# Macaca fascicularis ZNRD2 Zinc ribbon domain containing 2

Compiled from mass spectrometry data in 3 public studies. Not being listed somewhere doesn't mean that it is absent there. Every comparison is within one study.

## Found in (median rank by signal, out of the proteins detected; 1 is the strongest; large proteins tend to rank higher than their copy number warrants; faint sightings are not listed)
liver [rank 2600 of 4300 (1 study)]
cerebral cortex [rank 3100 of 5300 (1 study)]
spinal cord [rank 3200 of 5200 (1 study)]

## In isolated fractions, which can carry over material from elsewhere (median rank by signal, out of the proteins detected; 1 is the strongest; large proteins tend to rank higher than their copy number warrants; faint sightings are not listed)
cerebral cortex, synaptosomes [rank 2100 of 7900 (1 study)]